## Plasmodium falciparum PFC0225c, Elongation factor Ts, mitochondrial [O97235]

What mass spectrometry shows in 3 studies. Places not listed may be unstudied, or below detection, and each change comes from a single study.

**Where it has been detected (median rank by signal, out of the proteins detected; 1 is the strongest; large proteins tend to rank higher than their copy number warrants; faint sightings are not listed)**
* gametocytes [rank 2200 of 4300 (1 study)]
* cultured cells [rank 2200 of 3800 (2 studies, 1500 to 2800)]
* asexual blood stage (Plasmodium falciparum with Homo sapiens) [rank 3300 of 5900 (1 study)]